# Basal-out suspension versus Matrigel-embedded culture of differentiated human jejunal enteroids (1 to 196 of 1181)

Human jejunal enteroids from adult stem cells were differentiated for six days either embedded in Matrigel or as basal-out enteroids floating in suspension with a low concentration of Matrigel. In basal-out enteroids the brush border faces an inner lumen, as in conventional organoids, but the culture geometry differs from a solid gel.

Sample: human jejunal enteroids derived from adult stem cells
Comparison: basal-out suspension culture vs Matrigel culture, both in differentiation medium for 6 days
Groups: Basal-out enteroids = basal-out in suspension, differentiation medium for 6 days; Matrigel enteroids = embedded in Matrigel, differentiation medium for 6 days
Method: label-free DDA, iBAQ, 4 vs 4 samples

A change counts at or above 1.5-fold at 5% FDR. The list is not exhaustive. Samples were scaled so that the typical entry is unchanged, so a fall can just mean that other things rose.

Of 6636 proteins tested, 699 were higher and 482 lower in “Basal-out enteroids” than in “Matrigel enteroids”.

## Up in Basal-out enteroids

| Gene | Accession | Description | Fold | Same direction in | q |
| --- | --- | --- | --- | --- | --- |
| DMBT1 | Q9UGM3 | Scavenger receptor cysteine-rich domain-containing protein DMBT1 | 1200× | 4/4 | 0.0007 |
| CYP3A4 | P08684 | Cytochrome P450 3A4 | 430× | 4/4 | 0.001 |
| MEP1A | Q16819 | Meprin A subunit alpha | 330× | 2/2 | 0.005 |
| VNN1 | O95497 | Pantetheinase | 320× | 3/3 | 0.02 |
| ANPEP | P15144 | Aminopeptidase N | 310× | 4/4 | 0.005 |
| ADH4 | P08319 | All-trans-retinol dehydrogenase [NAD(+)] ADH4 | 180× | 3/3 | 0.005 |
| ALPI | P09923 | Intestinal-type alkaline phosphatase | 160× | 3/3 | 0.02 |
| CFB | P00751 | Complement factor B | 150× | 2/2 | 0.03 |
| ADH1C | P00326 | Alcohol dehydrogenase 1C | 140× | 4/4 | 0.0007 |
| AKR1C1 | Q04828 | Aldo-keto reductase family 1 member C1 | 120× | 4/4 | 0.003 |
| SLC5A1 | P13866 | Sodium/glucose cotransporter 1 | 110× | 4/4 | 0.005 |
| FCGBP | Q9Y6R7 | IgGFc-binding protein | 98× | 4/4 | 0.001 |
| CYP2C19 | P33261 | Cytochrome P450 2C19 | 89× | 3/3 | 0.006 |
| MUC2 | Q02817 | Mucin-2 | 84× | 4/4 | 0.03 |
| ITLN1 | Q8WWA0 | Intelectin-1 | 81× | 3/3 | 0.03 |
| APOA4 | P06727 | Apolipoprotein A-IV | 77× | 4/4 | 0.003 |
| CYP3A5 | P20815 | Cytochrome P450 3A5 | 77× | 4/4 | 0.004 |
| DUOX2 | Q9NRD8 | Dual oxidase 2 | 68× | 4/4 | 0.003 |
| ABCG2 | Q9UNQ0 | Broad substrate specificity ATP-binding cassette transporter ABCG2 | 57× | 3/3 | 0.003 |
| OTC | P00480 | Ornithine transcarbamylase, mitochondrial | 56× | 4/4 | 0.001 |
| GSTA1 | P08263 | Glutathione S-transferase A1 | 53× | 4/4 | 0.005 |
| AKR1C2 | P52895 | Aldo-keto reductase family 1 member C2 | 53× | 3/3 | 0.02 |
| GCNT3 | O95395 | Beta-1,3-galactosyl-O-glycosyl-glycoprotein beta-1,6-N-acetylglucosaminyltransferase 3 | 48× | 4/4 | 0.006 |
| MTTP | P55157 | Microsomal triglyceride transfer protein large subunit | 46× | 4/4 | 0.005 |
| ABCB1 | P08183 | ATP-dependent translocase ABCB1 | 44× | 4/4 | 0.005 |
| CASP1 | P29466 | Caspase-1 | 43× | 4/4 | 0.002 |
| PBLD | P30039 | Phenazine biosynthesis-like domain-containing protein | 42× | 4/4 | 0.003 |
| SMIM24 | O75264 | Small integral membrane protein 24 | 41× | 4/4 | 0.007 |
| CLCA1 | A8K7I4 | Calcium-activated chloride channel regulator 1 | 41× | 4/4 | 0.01 |
| GPT | P24298 | Alanine aminotransferase 1 | 40× | 3/3 | 0.006 |
| PIGR | P01833 | Polymeric immunoglobulin receptor | 40× | 4/4 | 0.002 |
| FOLH1/FOLH1B | Q04609 | Glutamate carboxypeptidase 2 | 40× | 4/4 | 0.004 |
| CTSS | P25774 | Cathepsin S | 39× | 4/4 | 0.003 |
| FAM3D | Q96BQ1 | Protein FAM3D | 39× | 3/3 | 0.005 |
| SLC11A2 | P49281 | Natural resistance-associated macrophage protein 2 | 37× | 4/4 | 0.0003 |
| CEACAM5 | P06731 | Cell adhesion molecule CEACAM5 | 37× | 4/4 | 0.001 |
| MUC6 | Q6W4X9 | Mucin-6 | 36× | 2/2 | 0.007 |
| SLC34A2 | O95436 | Sodium-dependent phosphate transport protein 2B | 35× | 4/4 | 0.002 |
| SLC39A4 | Q6P5W5 | Zinc transporter ZIP4 | 34× | 3/3 | 0.01 |
| MEP1B | Q16820 | Meprin A subunit beta | 34× | 2/2 | 0.005 |
| PCK1 | P35558 | Phosphoenolpyruvate carboxykinase, cytosolic [GTP] | 34× | 4/4 | 0.001 |
| AKR1B10 | O60218 | Aldo-keto reductase family 1 member B10 | 32× | 4/4 | 0.002 |
| CMPK2 | Q5EBM0 | UMP-CMP kinase 2, mitochondrial | 31× | 2/2 | 0.05 |
| MME | P08473 | Neprilysin | 29× | 4/4 | 0.001 |
| TYMP | P19971 | Thymidine phosphorylase | 29× | 4/4 | 0.007 |
| ADGRG7 | Q96K78 | Adhesion G-protein coupled receptor G7 | 28× | 3/3 | 0.009 |
| SPTB | P11277 | Spectrin beta chain, erythrocytic | 28× | 3/3 | 0.003 |
| HMOX1 | P09601 | Heme oxygenase 1 | 25× | 4/4 | 0.002 |
| REG4 | Q9BYZ8 | Regenerating islet-derived protein 4 | 25× | 3/3 | 0.002 |
| CDHR2 | Q9BYE9 | Cadherin-related family member 2 | 25× | 4/4 | 0.002 |
| ALDOB | P05062 | Fructose-bisphosphate aldolase B | 24× | 4/4 | 0.003 |
| AADAC | P22760 | Arylacetamide deacetylase | 24× | 2/2 | 0.008 |
| SMPD3 | Q9NY59 | Sphingomyelin phosphodiesterase 3 | 23× | 2/2 | 0.008 |
| GPD1 | P21695 | Glycerol-3-phosphate dehydrogenase [NAD(+)], cytoplasmic | 23× | 4/4 | 0.004 |
| MOGAT2 | Q3SYC2 | 2-acylglycerol O-acyltransferase 2 | 21× | 3/3 | 0.02 |
| FABP1 | P07148 | Fatty acid-binding protein, liver | 20× | 4/4 | 0.002 |
| DDX60 | Q8IY21 | Probable ATP-dependent RNA helicase DDX60 | 20× | 4/4 | 0.006 |
| ADGRG6 | Q86SQ4 | Adhesion G-protein coupled receptor G6 | 18× | 2/2 | 0.02 |
| NMES1 | Q9C002 | Normal mucosa of esophagus-specific gene 1 protein | 17× | 4/4 | 0.0003 |
| USH1C | Q9Y6N9 | Harmonin | 16× | 4/4 | 0.005 |
| SDCBP2 | Q9H190 | Syntenin-2 | 16× | 4/4 | 0.02 |
| MUC13 | Q9H3R2 | Mucin-13 | 16× | 4/4 | 0.001 |
| HSD17B2 | P37059 | 17-beta-hydroxysteroid dehydrogenase type 2 | 15× | 4/4 | 0.002 |
| SLC4A4 | Q9Y6R1 | Electrogenic sodium bicarbonate cotransporter 1 | 15× | 4/4 | 0.005 |
| B3GNT8 | Q7Z7M8 | UDP-GlcNAc:betaGal beta-1,3-N-acetylglucosaminyltransferase 8 | 14× | 3/3 | 0.003 |
| ADH6 | P28332 | Alcohol dehydrogenase 6 | 14× | 2/2 | 0.03 |

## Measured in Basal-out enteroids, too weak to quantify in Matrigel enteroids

| Gene | Accession | Name | Replicates detected |
| --- | --- | --- | --- |
| CHST5 | Q9GZS9 | Carbohydrate sulfotransferase 5 | 4/4 |
| TM4SF20 | Q53R12 | Transmembrane 4 L6 family member 20 | 4/4 |
| ERICH4 | A6NGS2 | Glutamate-rich protein 4 | 4/4 |
| TFF1 | P04155 | Trefoil factor 1 | 4/4 |
| GLYCTK | Q8IVS8 | Glycerate kinase | 4/4 |
| ECHDC2 | Q86YB7 | Enoyl-CoA hydratase domain-containing protein 2, mitochondrial | 4/4 |
| SLC13A2 | Q13183 | Solute carrier family 13 member 2 | 4/4 |
| LRRC19 | Q9H756 | Leucine-rich repeat-containing protein 19 | 4/4 |
| QPCT | Q16769 | Glutaminyl-peptide cyclotransferase | 4/4 |
| TFF2 | Q03403 | Trefoil factor 2 | 4/4 |
| DUOXA2 | Q1HG44 | Dual oxidase maturation factor 2 | 4/4 |
| RNF186 | Q9NXI6 | E3 ubiquitin-protein ligase RNF186 | 4/4 |
| SLC2A5 | P22732 | Solute carrier family 2, facilitated glucose transporter member 5 | 4/4 |
| CEL | P19835 | Bile salt-activated lipase | 4/4 |
| SULT1A2 | P50226 | Sulfotransferase 1A2 | 4/4 |
| NHERF4 | Q86UT5 | Na(+)/H(+) exchange regulatory cofactor NHE-RF4 | 4/4 |
| GSTA2 | P09210 | Glutathione S-transferase A2 | 4/4 |
| SLC51A | Q86UW1 | Organic solute transporter subunit alpha | 4/4 |
| C11orf52 | Q96A22 | Uncharacterized protein C11orf52 | 4/4 |
| MDK | P21741 | Midkine | 4/4 |
| UGT1A8/UGT1A9 | Q9HAW9 | UDP-glucuronosyltransferase 1A8 | 4/4 |
| TM6SF2 | Q9BZW4 | Transmembrane 6 superfamily member 2 | 4/4 |
| UGT1A4 | P22310 | UDP-glucuronosyltransferase 1A4 | 4/4 |
| CYP2D6/CYP2D7 | P10635 | Cytochrome P450 2D6 | 4/4 |
| LGALS2 | P05162 | Galectin-2 | 4/4 |
| PLA2G4F | Q68DD2 | Cytosolic phospholipase A2 zeta | 4/4 |
| ASAH2 | Q9NR71 | Neutral ceramidase | 4/4 |
| WSB2 | Q9NYS7 | WD repeat and SOCS box-containing protein 2 | 4/4 |
| SERPINF2 | P08697 | Alpha-2-antiplasmin | 4/4 |
| BST1 | Q10588 | ADP-ribosyl cyclase/cyclic ADP-ribose hydrolase 2 | 4/4 |
| SLC5A4 | Q9NY91 | Probable glucose sensor protein SLC5A4 | 4/4 |
| RAB11FIP3 | O75154 | Rab11 family-interacting protein 3 | 4/4 |
| UGT1A3 | P35503 | UDP-glucuronosyltransferase 1A3 | 4/4 |
| BCO1 | Q9HAY6 | Beta,beta-carotene 15,15'-dioxygenase | 4/4 |
| TMEM236 | Q5W0B7 | Transmembrane protein 236 | 4/4 |
| GCNT4 | Q9P109 | Beta-1,3-galactosyl-O-glycosyl-glycoprotein beta-1,6-N-acetylglucosaminyltransferase 4 | 4/4 |
| LRRC66 | Q68CR7 | Leucine-rich repeat-containing protein 66 | 4/4 |
| APC | P25054 | Adenomatous polyposis coli protein | 4/4 |

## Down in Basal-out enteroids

| Symbol | Accession | Description | Fold | Same direction in | q |
| --- | --- | --- | --- | --- | --- |
| RDH5 | Q92781 | Retinol dehydrogenase 5 | 44× | 3/3 | 0.002 |
| AHNAK2 | Q8IVF2 | Protein AHNAK2 | 22× | 4/4 | 0.005 |
| CYB5R2 | Q6BCY4 | NADH-cytochrome b5 reductase 2 | 14× | 4/4 | 0.004 |
| PTK7 | Q13308 | Inactive tyrosine-protein kinase 7 | 13× | 4/4 | 0.002 |
| CALD1 | Q05682 | Caldesmon | 12× | 4/4 | 0.009 |
| CRTAP | O75718 | Cartilage-associated protein | 12× | 4/4 | 0.008 |
| FYN | P06241 | Tyrosine-protein kinase Fyn | 12× | 3/3 | 0.009 |
| LMCD1 | Q9NZU5 | LIM and cysteine-rich domains protein 1 | 12× | 3/3 | 0.02 |
| ZKSCAN1 | P17029 | Zinc finger protein with KRAB and SCAN domains 1 | 11× | 2/2 | 0.02 |
| PRAF2 | O60831 | PRA1 family protein 2 | 11× | 3/3 | 0.003 |
| TPPP3 | Q9BW30 | Tubulin polymerization-promoting protein family member 3 | 11× | 4/4 | 0.002 |
| PCSK9 | Q8NBP7 | Proprotein convertase subtilisin/kexin type 9 | 10× | 3/3 | 0.008 |
| IKBIP | Q70UQ0 | Inhibitor of nuclear factor kappa-B kinase-interacting protein | 9.8× | 4/4 | 0.01 |
| TK1 | P04183 | Thymidine kinase, cytosolic | 9.8× | 3/3 | 0.01 |
| EIF2AK4 | Q9P2K8 | eIF-2-alpha kinase GCN2 | 9.7× | 4/4 | 0.01 |
| PLXDC2 | Q6UX71 | Plexin domain-containing protein 2 | 9.3× | 2/2 | 0.02 |
| ANKS6 | Q68DC2 | Ankyrin repeat and SAM domain-containing protein 6 | 9.2× | 4/4 | 0.03 |
| Dpysl4 | O35098 | Dihydropyrimidinase-related protein 4 | 9.1× | 3/3 | 0.006 |
| BCAM | P50895 | Basal cell adhesion molecule | 9× | 4/4 | 0.004 |
| GLDC | P23378 | Glycine dehydrogenase (decarboxylating), mitochondrial | 8.5× | 4/4 | 0.01 |
| CADM1 | Q9BY67 | Cell adhesion molecule 1 | 8.3× | 4/4 | 0.005 |
| AJUBA | Q96IF1 | LIM domain-containing protein ajuba | 7.8× | 2/2 | 0.03 |
| TNS4 | Q8IZW8 | Tensin-4 | 7.3× | 4/4 | 0.03 |
| SLC27A3 | Q5K4L6 | Long-chain fatty acid transport protein 3 | 7.2× | 4/4 | 0.005 |
| NSMCE1 | Q8WV22 | Non-structural maintenance of chromosomes element 1 homolog | 7.1× | 2/2 | 0.04 |
| GALNT5 | Q7Z7M9 | Polypeptide N-acetylgalactosaminyltransferase 5 | 7.1× | 4/4 | 0.004 |
| SLC25A12 | O75746 | Electrogenic aspartate/glutamate antiporter SLC25A12, mitochondrial | 6.9× | 4/4 | 0.005 |
| SMTN | P53814 | Smoothelin | 6.9× | 3/3 | 0.04 |
| CAVIN1 | Q6NZI2 | Caveolae-associated protein 1 | 6.8× | 3/3 | 0.02 |
| CLDN2 | P57739 | Claudin-2 | 6.6× | 4/4 | 0.001 |
| Znf143/Znf76 | O70230 | Zinc finger protein 143 | 6.4× | 4/4 | 0.01 |
| PPFIBP1 | Q86W92 | Liprin-beta-1 | 6.4× | 3/3 | 0.02 |
| TESC | Q96BS2 | Calcineurin B homologous protein 3 | 6.3× | 4/4 | 0.001 |
| HSPA12A | O43301 | Heat shock 70 kDa protein 12A | 6.2× | 4/4 | 0.002 |
| P3H1 | Q32P28 | Prolyl 3-hydroxylase 1 | 6.2× | 4/4 | 0.002 |
| RBP1 | P09455 | Retinol-binding protein 1 | 6.1× | 4/4 | 0.004 |
| MYEF2 | Q9P2K5 | Myelin expression factor 2 | 6.1× | 4/4 | 0.01 |
| ZNF185 | O15231 | Zinc finger protein 185 | 5.8× | 4/4 | 0.05 |
| CEMIP | Q8WUJ3 | Cell migration-inducing and hyaluronan-binding protein | 5.7× | 4/4 | 0.003 |
| GNG10 | P50151 | Guanine nucleotide-binding protein G(I)/G(S)/G(O) subunit gamma-10 | 5.6× | 4/4 | 0.006 |
| PALD1 | Q9ULE6 | Paladin | 5.4× | 4/4 | 0.002 |
| EHBP1 | Q8NDI1 | EH domain-binding protein 1 | 5.3× | 4/4 | 0.005 |
| ABT1 | Q9ULW3 | Activator of basal transcription 1 | 5.3× | 4/4 | 0.01 |
| WDR6 | Q9NNW5 | tRNA (34-2'-O)-methyltransferase regulator WDR6 | 5.3× | 4/4 | 0.01 |
| GGA2 | Q9UJY4 | ADP-ribosylation factor-binding protein GGA2 | 5× | 4/4 | 0.01 |
| FAR1 | Q8WVX9 | Fatty acyl-CoA reductase 1 | 5× | 4/4 | 0.004 |
| FLNA | P21333 | Filamin-A | 5× | 4/4 | 0.0007 |
| SORBS1 | Q9BX66 | Sorbin and SH3 domain-containing protein 1 | 5× | 3/3 | 0.02 |
| NCAPH | Q15003 | Condensin complex subunit 2 | 4.9× | 3/3 | 0.04 |
| TACSTD2 | P09758 | Tumor-associated calcium signal transducer 2 | 4.9× | 4/4 | 0.005 |
| OSBPL10 | Q9BXB5 | Oxysterol-binding protein-related protein 10 | 4.9× | 4/4 | 0.02 |
| PARN | O95453 | Poly(A)-specific ribonuclease PARN | 4.9× | 4/4 | 0.02 |
| SHROOM2 | Q13796 | Protein Shroom2 | 4.8× | 4/4 | 0.03 |
| ANXA6 | P08133 | Annexin A6 | 4.6× | 4/4 | 0.001 |
| CDK2 | P24941 | Cyclin-dependent kinase 2 | 4.6× | 4/4 | 0.004 |
| CADM4 | Q8NFZ8 | Cell adhesion molecule 4 | 4.6× | 4/4 | 0.003 |
| CD44 | P16070 | CD44 antigen | 4.6× | 4/4 | 0.009 |
| Csnk1e | Q9JMK2 | Casein kinase I isoform epsilon | 4.6× | 3/3 | 0.02 |
| KYAT1 | Q16773 | Kynurenine--oxoglutarate transaminase 1 | 4.5× | 4/4 | 0.04 |
| PPP1R14B | Q96C90 | Protein phosphatase 1 regulatory subunit 14B | 4.5× | 4/4 | 0.006 |
| CUL7 | Q14999 | Cullin-7 | 4.5× | 4/4 | 0.01 |
| HK1 | P19367 | Hexokinase-1 | 4.5× | 4/4 | 0.002 |
| LRRC20 | Q8TCA0 | Leucine-rich repeat-containing protein 20 | 4.4× | 4/4 | 0.01 |
| OGA | O60502 | Protein O-GlcNAcase | 4.4× | 4/4 | 0.004 |
| C18orf21 | Q32NC0 | UPF0711 protein C18orf21 | 4.4× | 3/3 | 0.03 |

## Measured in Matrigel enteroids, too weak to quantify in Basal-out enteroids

| Gene | Accession | Protein name | Replicates detected |
| --- | --- | --- | --- |
| AQP1 | P29972 | Aquaporin-1 | 4/4 |
| MT1X | P80297 | Metallothionein-1X | 4/4 |
| MED28 | Q9H204 | Mediator of RNA polymerase II transcription subunit 28 | 4/4 |
| L1CAM | P32004 | Neural cell adhesion molecule L1 | 4/4 |
| SHB | Q15464 | SH2 domain-containing adapter protein B | 4/4 |
| MICA | Q29983 | MHC class I polypeptide-related sequence A | 4/4 |
| YOD1 | Q5VVQ6 | Ubiquitin thioesterase OTU1 | 4/4 |
| COLGALT2 | Q8IYK4 | Procollagen galactosyltransferase 2 | 4/4 |
| Pip4k2b | Q80XI4 | Phosphatidylinositol 5-phosphate 4-kinase type-2 beta | 4/4 |
| ITGB2 | P05107 | Integrin beta-2 | 4/4 |
| WDR41 | Q9HAD4 | WD repeat-containing protein 41 | 4/4 |
| NME7 | Q9Y5B8 | Nucleoside diphosphate kinase homolog 7 | 4/4 |
| RBM4B | Q9BQ04 | RNA-binding protein 4B | 4/4 |
| EPHB3 | P54753 | Ephrin type-B receptor 3 | 4/4 |
| MTMR2 | Q13614 | Phosphatidylinositol-3,5-bisphosphate 3-phosphatase MTMR2 | 4/4 |
| HIRIP3 | Q9BW71 | HIRA-interacting protein 3 | 4/4 |
| DCBLD2 | Q96PD2 | Discoidin, CUB and LCCL domain-containing protein 2 | 4/4 |
| HVCN1 | Q96D96 | Voltage-gated hydrogen channel 1 | 4/4 |
| AMD1 | P17707 | S-adenosylmethionine decarboxylase proenzyme | 4/4 |
| P3h4 | Q8K2B0 | Endoplasmic reticulum protein SC65 | 4/4 |
| Rabl2 | E9Q9D5 | Rab-like protein 2A | 4/4 |
| WDR62 | O43379 | WD repeat-containing protein 62 | 4/4 |
| LRIG1 | Q96JA1 | Leucine-rich repeats and immunoglobulin-like domains protein 1 | 4/4 |
| TTC12 | Q9H892 | Tetratricopeptide repeat protein 12 | 4/4 |
| IFT140 | Q96RY7 | Intraflagellar transport protein 140 homolog | 4/4 |
| DCDC2 | Q9UHG0 | Doublecortin domain-containing protein 2 | 4/4 |
| Taf2 | Q8C176 | Transcription initiation factor TFIID subunit 2 | 4/4 |

Higher in suspension are brush-border enzymes (ANPEP, ALPI, MEP1A), drug-handling proteins (CYP3A4, CYP3A5, ABCB1, ABCG2) and goblet-cell products (MUC2, FCGBP, CLCA1, ITLN1, TFF1, TFF2), indicating both absorptive and secretory maturation. Lower levels include the proliferation enzyme TK1 and PTK7.